## Enterococcus faecalis cysK – Cysteine synthase

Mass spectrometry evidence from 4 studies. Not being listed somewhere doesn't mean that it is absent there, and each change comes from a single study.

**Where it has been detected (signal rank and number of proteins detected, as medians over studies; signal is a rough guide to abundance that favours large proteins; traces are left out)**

  cultured cells; no. 200 of 1700 (3 studies, 180 to 270)

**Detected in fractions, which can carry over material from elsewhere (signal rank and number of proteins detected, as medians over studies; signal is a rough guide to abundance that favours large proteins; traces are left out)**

  cultured cells, soluble fraction; no. 330 of 1500 (1 study)

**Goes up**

  Enterococcus faecalis OG1RF cultures in BHI broth | 6 h vs 1 h after dilution into fresh BHI | 1.4× (n=3)